## Ints13, Integrator complex subunit 13 in Rattus norvegicus

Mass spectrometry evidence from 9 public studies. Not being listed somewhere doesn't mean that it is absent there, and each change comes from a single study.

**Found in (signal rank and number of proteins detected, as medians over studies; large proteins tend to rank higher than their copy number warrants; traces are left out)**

- heart primordium: #1700 of 7200 (1 study)
- primitive heart tube: #2000 of 7100 (1 study)
- thymus: #2000 of 3800 (1 study)
- INS-1E cells: #3400 of 10000 (1 study)
- Sertoli cells: #2500 of 4400 (1 study)
- prostate: #2500 of 3900 (1 study)
- testis: #3100 of 5600 (1 study)
- NR8383 cells: #3800 of 6000 (1 study)
- heart: #4400 of 6700 (1 study)
- neurointermediate lobe of pituitary: #4700 of 7000 (1 study)

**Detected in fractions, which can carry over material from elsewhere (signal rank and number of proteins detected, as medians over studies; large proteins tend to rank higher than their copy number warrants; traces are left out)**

- INS-1E cells, nucleus: #1400 of 9300 (1 study)
- INS-1E cells, membranes: #2400 of 9300 (1 study)

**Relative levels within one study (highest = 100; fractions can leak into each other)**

- fractions of INS-1E cells: nucleus 100, membranes 31, whole 20, cytoplasm 3

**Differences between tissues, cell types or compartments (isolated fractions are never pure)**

- Rattus norvegicus INS-1E cells | cytoplasm vs total lysate | 8.7× lower (n=3)
- Rattus norvegicus INS-1E cells | nucleus vs total lysate | 4.5× higher (n=3)